## Nuclear proteome of cultured Drosophila melanogaster cells treated with control GST dsRNA (1 to 356 of 3561)

Nuclei were isolated from proliferating Drosophila cells by detergent lysis and sedimentation through a sucrose cushion, then dissolved in urea and digested for label-free proteomics. The cells had been treated with double-stranded RNA against GST, a standard non-targeting control sequence, so they serve as the control for RNAi against the acetyltransferase Tip60 and the related enzyme Chameau. The cells were not irradiated. This protein profile is the input material that was set aside before acetyl-lysine peptides were enriched.

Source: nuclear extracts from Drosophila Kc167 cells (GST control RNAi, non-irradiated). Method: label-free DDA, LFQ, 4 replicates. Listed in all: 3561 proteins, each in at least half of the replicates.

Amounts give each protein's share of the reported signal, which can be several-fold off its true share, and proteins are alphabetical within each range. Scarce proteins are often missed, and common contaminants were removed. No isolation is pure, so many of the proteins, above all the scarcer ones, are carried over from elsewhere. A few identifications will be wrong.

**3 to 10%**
• His3 (Histone H3)
• His4 (Histone H4)

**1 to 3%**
• Act5C (Actin-5C)
• bor (ATPase family AAA domain-containing protein 3A homolog)
• His2Av (Histone H2A.v)
• His2B (Histone H2B)
• Mpcp2 (Phosphate carrier protein, mitochondrial)
• RpL26 (GEO07453p1)
• sesB (ADP,ATP carrier protein)

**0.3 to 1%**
• alphaTub84B/alphaTub84D (Tubulin alpha-1 chain)
• ATPsynbeta (ATP synthase subunit beta, mitochondrial)
• ATPsynO (ATP synthase subunit O, mitochondrial)
• betaTub56D (Tubulin beta-1 chain)
• bic (Transcription factor BTF3)
• blw (ATP synthase subunit alpha, mitochondrial)
• CG10162 (Tr-type G domain-containing protein)
• Chd64 (Transgelin)
• Dmel\CG15784 (IP13321p)
• Dmel\CG1737 (FI19420p1)
• Dmel\CG6985 (LD15939p)
• eEF1alpha1/eEF1alpha2 (Elongation factor 1-alpha 1)
• His1:CG33861 (Histone H1)
• His2A (Histone H2A)
• Lam (Lamin Dm0)
• Mgtor (Nucleoprotein TPR)
• Ndf (Cytokine-like nuclear factor N-PAC)
• Phb1 (Prohibitin 1)
• porin (Voltage-dependent anion-selective channel)
• Prp8 (Pre-mRNA processing factor 8)
• RpL14 (Large ribosomal subunit protein eL14)
• RpL23 (Large ribosomal subunit protein uL14)
• RpL7A (Large ribosomal subunit protein eL8)
• RpLP0 (Large ribosomal subunit protein uL10)
• RpLP1 (Large ribosomal subunit protein P1)
• RpLP2 (Large ribosomal subunit protein P2)
• sle (Protein slender lobes)
• sqd (RNA-binding protein squid)
• Su(var)205 (Heterochromatin protein 1)
• Tspo (GH02075p)

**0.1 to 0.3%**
• Act57B/Act87E (Actin-57B)
• Afg3l2 (AFG3 like matrix AAA peptidase subunit 2, isoform A)
• alpha-Spec (Spectrin alpha chain)
• asrij (OCIA domain-containing protein 1)
• ATPsynB (ATP synthase subunit b, mitochondrial)
• ATPsynCF6 (ATP synthase-coupling factor 6, mitochondrial)
• ATPsynD (ATP synthase subunit d, mitochondrial)
• ATPsyndelta (ATP synthase, delta subunit, isoform A)
• ATPsynF (Putative ATP synthase subunit f, mitochondrial)
• ATPsynG (ATP synthase subunit)
• ATPsyngamma (ATP synthase subunit gamma, mitochondrial)
• BEST:LD19244 (Uncharacterized protein, isoform B)
• beta-Spec (Spectrin beta chain)
• Cam (Calmodulin)
• CG13096 (Ribosomal L1 domain-containing protein CG13096)
• CG5033 (Ribosome biogenesis protein BOP1 homolog)
• CG5364 (Dolichyl-diphosphooligosaccharide--protein glycosyltransferase subunit 1)
• cg7461 (Very long-chain specific acyl-CoA dehydrogenase, mitochondrial)
• Chro (Chromator, isoform A)
• Cisd (CDGSH iron-sulfur domain protein)
• clone (Titin)
• COX4 (Cytochrome c oxidase subunit 4, isoform A)
• COX5A (Cytochrome c oxidase subunit 5A, mitochondrial)
• crp (Activator protein 4)
• Cyp1 (Peptidyl-prolyl cis-trans isomerase)
• Cyt-c1 (Cytochrome c1, isoform A)
• D1 (Chromosomal protein D1)
• Dmel\CG1024 (Uncharacterized protein, isoform B)
• Dmel\CG13220 (GEO09659p1)
• Dmel\CG2076 (RH72958p)
• Dref (DNA replication-related element factor, isoform A)
• Eaf6 (Chromatin modification-related protein MEAF6)
• eEF2 (Eukaryotic translation elongation factor 2)
• Fib (rRNA 2'-O-methyltransferase fibrillarin)
• Fkbp39 (39 kDa FK506-binding nuclear protein)
• Fs(2)Ket (Importin subunit beta)
• Gar1 (H/ACA ribonucleoprotein complex subunit 1)
• Gcn5 (histone acetyltransferase)
• Gdh (Glutamate dehydrogenase, mitochondrial)
• Ge-1 (Enhancer of mRNA-decapping protein 4 homolog)
• Gp210 (Nuclear pore membrane glycoprotein 210)
• GstD1 (Glutathione S-transferase D1)
• Heatr1 (HEAT repeat-containing protein 1 homolog)
• His3.3B/His3.3A (Histone H3.3B)
• hoip (NHP2-like protein 1 homolog)
• Hrb87F (Heterogeneous nuclear ribonucleoprotein 87F)
• Hrb98DE (Heterogeneous nuclear ribonucleoprotein at 98DE, isoform F)
• Hsc70-4 (Heat shock 70 kDa protein cognate 4)
• Hsp23 (Heat shock protein 23)
• Hsp60A (Heat shock protein 60A)
• Hsp83 (Heat shock protein 83)
• ifc (Sphingolipid delta(4)-desaturase DES1)
• Ing5 (Inhibitor of growth protein 5)
• Lon (Lon protease homolog, mitochondrial)
• lost (LD30155p)
• Mgstl (Microsomal glutathione S-transferase-like, isoform A)
• Mitofilin (MICOS complex subunit Mic60)
• Mlc-c (Myosin-2 essential light chain)
• mod (DNA-binding protein modulo)
• mod(mdg4) (Modifier of mdg4)
• mor (Brahma associated protein 155 kDa)
• Nc73EF (Neural conserved at 73EF, isoform F)
• Neb-cGP (Neb-cGP, isoform A)
• Nop10 (H/ACA ribonucleoprotein complex subunit 3)
• nop5 (Nucleolar protein 58)
• Nop56 (Nucleolar protein 56)
• Nop60B (H/ACA ribonucleoprotein complex subunit 4)
• Nopp140 (Nopp140, isoform E)
• Nup153 (Nuclear pore complex protein Nup153)
• Nup358 (E3 SUMO-protein ligase RanBP2)
• Nup62 (Nuclear pore glycoprotein p62)
• Ost48 (Dolichyl-diphosphooligosaccharide--protein glycosyltransferase 48 kDa subunit)
• Pcf11 (Protein 1 of cleavage and polyadenylation factor 1, isoform G)
• Pep (Zinc finger protein on ecdysone puffs)
• Phb2 (Prohibitin)
• pita (Zinc finger protein pita)
• pnut (Protein peanut)
• prod (Non-histone chromosomal protein Prod)
• Rack1 (Small ribosomal subunit protein RACK1)
• Rcc1 (Regulator of chromosome condensation)
• Rcd1 (Reduction in Cnn dots 1, isoform G)
• Rm62 (ATP-dependent RNA helicase p62)
• RpL10 (Large ribosomal subunit protein uL16)
• RpL10Ab (Large ribosomal subunit protein uL1)
• RpL11 (Large ribosomal subunit protein uL5)
• RpL12 (Large ribosomal subunit protein uL11)
• RpL13 (Large ribosomal subunit protein eL13)
• RpL13A (Large ribosomal subunit protein uL13)
• RpL15 (Large ribosomal subunit protein eL15)
• RpL17 (Large ribosomal subunit protein uL22)
• RpL18 (Large ribosomal subunit protein eL18)
• RpL19 (Large ribosomal subunit protein eL19)
• RpL22 (Large ribosomal subunit protein eL22)
• RpL23A (FI01658p)
• RpL27 (60S ribosomal protein L27)
• RpL27A (Large ribosomal subunit protein uL15)
• RpL28 (Large ribosomal subunit protein eL28)
• RpL3 (Large ribosomal subunit protein uL3)
• RpL30 (Large ribosomal subunit protein eL30)
• RpL31 (Large ribosomal subunit protein eL31)
• RpL32 (Large ribosomal subunit protein eL32)
• RpL34b (Large ribosomal subunit protein eL34)
• RpL4 (Large ribosomal subunit protein uL4)
• RpL5 (Large ribosomal subunit protein uL18)
• RpL6 (Ribosomal protein L6, isoform A)
• RpL7 (Large ribosomal subunit protein uL30)
• RpS10b (Small ribosomal subunit protein eS10B)
• RpS14b/RpS14a (Small ribosomal subunit protein uS11B)
• RpS15 (40S ribosomal protein S15)
• RpS2 (Small ribosomal subunit protein uS5)
• RpS3A (Small ribosomal subunit protein eS1)
• RpS5a (Small ribosomal subunit protein uS7A)
• RpS7 (Small ribosomal subunit protein eS7)
• Rrp1 (Recombination repair protein 1)
• Rs1 (RNA helicase)
• rump (FI21236p1)
• Sec61alpha (DSec61alpha)
• shot (Short stop, isoform H)
• smt3 (Small ubiquitin-related modifier)
• ssp2 (LD42058p)
• SsRbeta (Translocon-associated protein subunit beta)
• sta (Small ribosomal subunit protein uS2)
• Stoml2 (IP15825p)
• Top2 (DNA topoisomerase 2)
• Trp1 (Translocation protein 1, isoform D)
• Tudor-SN (Staphylococcal nuclease domain-containing protein 1)
• Ugt37D1 (FI03416p)
• UQCR-C2 (AT02348p)
• Utx (Utx histone demethylase, isoform D)
• Vap33 (LD30122p)

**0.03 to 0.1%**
• 14-3-3epsilon (14-3-3 protein epsilon)
• 14-3-3zeta (14-3-3 protein zeta)
• ABCB7 (ATP binding cassette subfamily B member 7, isoform B)
• Acf (ATP-dependent chromatin assembly factor large subunit)
• Acn (Acinus, isoform A)
• Aladin (Aladin)
• alt (Aluminum tubes, isoform G)
• anon-21Cb (IP13529p)
• anon-EST:Posey268 (RE33981p)
• anon-WO0118547.398 (LD45254p)
• anon-WO0118547.410 (60S ribosome subunit biogenesis protein NIP7 homolog)
• AP-2alpha (AP-2 complex subunit alpha)
• Arp3 (Actin-related protein 3)
• ATPsynE (9 kD basic protein)
• baf (Barrier-to-autointegration factor)
• ball (Nucleosomal histone kinase 1)
• BcDNA:LD24586 (Ribosome biogenesis regulatory protein)
• bel (ATP-dependent RNA helicase bel)
• betaTub60D (Tubulin beta chain)
• Brd8 (Bromodomain containing 8)
• Bre1 (E3 ubiquitin-protein ligase Bre1)
• Brr2 (U5 small nuclear ribonucleoprotein 200 kDa helicase)
• Caf1-55 (Chromatin assembly factor 1 p55 subunit)
• CG11583 (Ribosome biogenesis protein BRX1 homolog)
• cg1316 (RE70333p)
• CG13372 (LD21943p)
• CG2396 (FI03455p)
• CG6994 (ATP-dependent RNA helicase)
• cg7903 (Uncharacterized protein, isoform B)
• Chc (Clathrin heavy chain)
• Chchd3 (Coiled-coil-helix-coiled-coil-helix domain containing 3)
• Ciz1 (Ciz1 zinc finger protein, isoform A)
• CK01296 (Translocon-associated protein subunit gamma)
• colt (Congested-like trachea protein)
• COX5B (Cytochrome c oxidase subunit 5B, isoform A)
• COX6B (Cytochrome c oxidase subunit)
• COX7A (Cytochrome c oxidase subunit 7A, mitochondrial)
• ctp/Cdlc2 (Dynein light chain 1, cytoplasmic)
• cype (Cyclope, isoform A)
• Cyt-b5 (Cytochrome b5)
• D12 (D12)
• Desat1 (Desaturase 1, isoform A)
• didum (Dilute class unconventional myosin, isoform C)
• Dlat (dihydrolipoyllysine-residue acetyltransferase)
• Dlst (Dihydrolipoyllysine-residue succinyltransferase component of 2-oxoglutarate dehydrogenase complex, mitochondrial)
• Dmel\CG12499 (Nucleolar pre-ribosomal-associated protein 1)
• Dmel\CG13887 (Endoplasmic reticulum transmembrane protein)
• Dmel\CG16753 (LD46404p)
• Dmel\CG18004 (FI20187p1)
• Dmel\CG1907 (Mitochondrial 2-oxoglutarate/malate carrier protein)
• Dmel\CG2064 (NADP-retinol dehydrogenase)
• Dmel\CG2931 (RNA-binding protein 42)
• Dmel\CG3566 (Cytochrome b5)
• Dmel\CG5787 (LD23647p)
• Dmel\CG6230 (Cation-transporting ATPase)
• Dp1 (Dodeca-satellite-binding protein 1, isoform A)
• dre4 (FACT complex subunit spt16)
• E(bx) (Nucleosome-remodeling factor subunit NURF301)
• E3 (Dihydrolipoyl dehydrogenase)
• eEF1gamma (Elongation factor 1-gamma)
• eIF2gamma (Eukaryotic translation initiation factor 2 subunit 3)
• Elys (Protein ELYS homolog)
• EMC1 (ER membrane protein complex 1, isoform C)
• gammaTub23C (Tubulin gamma-1 chain)
• gfzf (GST-containing FLYWCH zinc-finger protein)
• GLS (Glutaminase, isoform A)
• Hacd2 (Very-long-chain (3R)-3-hydroxyacyl-CoA dehydratase)
• Hcf (Host cell factor)
• Hel25E (ATP-dependent RNA helicase WM6)
• Hrb27C (Heterogeneous nuclear ribonucleoprotein 27C)
• Hsc70-3 (Endoplasmic reticulum chaperone BiP)
• Hsc70-5 (Heat shock 70 kDa protein cognate 5)
• Hsp26 (Heat shock protein 26)
• hts (Hu li tai shao, isoform P)
• Imp (IGF-II mRNA-binding protein, isoform L)
• Irbp (ATP-dependent DNA helicase 2 subunit 1)
• Iswi (Chromatin-remodeling complex ATPase chain Iswi)
• Kap-alpha3 (Importin subunit alpha)
• kcc (Kazachoc, isoform D)
• Klp61F (Kinesin-like protein Klp61F)
• koi (Klaroid protein)
• kst (Karst, isoform G)
• LamC (Lamin-C)
• LBR (Lamin-B receptor)
• levy (Levy, isoform A)
• Lpt (Lost PHDs of trr, isoform B)
• lva (Protein lava lamp)
• mad2 (Mitotic spindle assembly checkpoint protein MAD2A)
• Marc (FI02892p)
• MBD-R2 (Protein MBD-R2)
• MRP (ABC-type glutathione-S-conjugate transporter)
• Mrp4 (Multidrug resistance protein 4)
• mt:CoII (Cytochrome c oxidase subunit 2)
• Mtch (LD43650p)
• Mtpbeta (acetyl-CoA C-acyltransferase)
• Myo61F (Unconventional myosin IC)
• ncd (Protein claret segregational)
• ND-51 (NADH dehydrogenase [ubiquinone] flavoprotein 1, mitochondrial)
• NO66 (Bifunctional lysine-specific demethylase and histidyl-hydroxylase NO66)
• Noc3 (Nucleolar complex protein 3)
• nonA (Protein no-on-transient A)
• Nup160 (Nuclear pore complex protein Nup160 homolog)
• Nup205 (Nuclear pore complex protein Nup205)
• Nup50 (Nuclear pore complex protein Nup50)
• Nup98-96 (Nuclear pore complex protein Nup98-Nup96)
• ocm (Over compensating males, isoform A)
• OstDelta (Dolichyl-diphosphooligosaccharide--protein glycosyltransferase subunit 2)
• Ote (Otefin)
• P32 (CG6459 protein)
• pAbp (Polyadenylate-binding protein)
• Pdha (Pyruvate dehydrogenase E1 component subunit alpha)
• Pdhb (Pyruvate dehydrogenase E1 component subunit beta, mitochondrial)
• peng (Protein penguin)
• PNUTS (PNUTS, isoform D)
• Polr2A (DNA-directed RNA polymerase II subunit RPB1)
• Polr2B (DNA-directed RNA polymerase II subunit RPB2)
• pps (Protein partner of snf, isoform A)
• Prp19 (Pre-mRNA-processing factor 19)
• pzg (LD15904p)
• Rac1 (Ras-related protein Rac1)
• RAF2 (LD37257p)
• Ran (GTP-binding nuclear protein Ran)
• RanGAP (Ran GTPase-activating protein)
• Rbm13 (Protein MAK16 homolog)
• ref(2)P (Protein ref(2)P)
• Ref1 (LD24793p)
• rept (RuvB-like helicase 2)
• RfC38 (Replication factor C 38kD subunit, isoform A)
• RfC4 (Replication factor C subunit 2)
• Rho1 (Ras-like GTP-binding protein Rho1)
• roh (Reduction of Rh1, isoform A)
• row (Relative of woc, isoform C)
• RPA1 (Replication protein A 70 kDa DNA-binding subunit)
• RPA2 (CG9273 protein)
• RpL18A (Large ribosomal subunit protein eL20)
• RpL21 (Large ribosomal subunit protein eL21)
• RpL24 (Large ribosomal subunit protein eL24)
• RpL35 (Large ribosomal subunit protein uL29)
• RpL35A (Large ribosomal subunit protein eL33)
• RpL36 (Large ribosomal subunit protein eL36)
• RpL36A (IP17351p)
• RpL8 (Large ribosomal subunit protein uL2)
• RpL9 (Large ribosomal subunit protein uL6)
• RpS11 (Small ribosomal subunit protein uS17)
• RpS12 (Small ribosomal subunit protein eS12)
• RpS13 (Small ribosomal subunit protein uS15)
• RpS16 (Small ribosomal subunit protein uS9)
• RpS17 (Small ribosomal subunit protein eS17)
• RpS18 (Small ribosomal subunit protein uS13)
• RpS19a (Small ribosomal subunit protein eS19A)
• RpS20 (Small ribosomal subunit protein uS10)
• RpS23 (Small ribosomal subunit protein uS12)
• RpS24 (40S ribosomal protein S24)
• RpS25 (Small ribosomal subunit protein eS25)
• RpS27 (40S ribosomal protein S27)
• RpS27A (Ubiquitin-ribosomal protein eS31 fusion protein)
• RpS28b (Small ribosomal subunit protein eS28)
• RpS29 (Small ribosomal subunit protein uS14)
• RpS3 (Small ribosomal subunit protein uS3)
• RpS4 (Small ribosomal subunit protein eS4)
• RpS6 (Small ribosomal subunit protein eS6)
• RpS8 (Small ribosomal subunit protein eS8)
• RpS9 (Small ribosomal subunit protein uS4)
• Rrp5 (rRNA biogenesis protein RRP5)
• Saf-B (Scaffold attachment factor B, isoform B)
• sea (Citrate transport protein)
• SERCA (Calcium-transporting ATPase sarcoplasmic/endoplasmic reticulum type)
• Spg7 (Paraplegin, isoform A)
• Sps1 (Inactive selenide, water dikinase-like protein)
• Spt5 (Transcription elongation factor SPT5)
• SrpRalpha (Signal recognition particle receptor subunit alpha homolog)
• SrpRbeta (Signal recognition particle receptor subunit beta)
• Ssrp (FACT complex subunit Ssrp1)
• Taf4 (Transcription initiation factor TFIID subunit 4)
• Tapdelta (Translocon-associated protein subunit delta)
• Tctp (Translationally-controlled tumor protein homolog)
• Tecr (very-long-chain enoyl-CoA reductase)
• Tm1 (Tropomyosin-1, isoforms 9A/A/B)
• Tom20 (LD34461p)
• Tom40 (Mitochondrial import receptor subunit TOM40 homolog 1)
• Trl (Transcription activator GAGA)
• ttm50 (Mitochondrial import inner membrane translocase subunit TIM50-C)
• tum (Rac GTPase-activating protein 1)
• UQCR-11 (Cytochrome b-c1 complex subunit 6)
• UQCR-C1 (Mitochondrial-processing peptidase subunit beta)
• Usp39 (Ubiquitin carboxyl-terminal hydrolase 39)
• zip (Zipper, isoform C)

Core histones and the variant H2A.v lead the list, and linker histone H1, heterochromatin protein HP1, lamin Dm0 and the nuclear-pore basket protein TPR also rank high, as expected for a chromatin-rich preparation. Ribosomal proteins are also prominent, and may come partly from ribosomes bound to the outer nuclear membrane. Several inner mitochondrial membrane proteins rank high, including ATAD3 (bor), ATP synthase subunits, the ADP/ATP carrier and the phosphate carrier, which shows that this crude nuclear fraction retains mitochondria.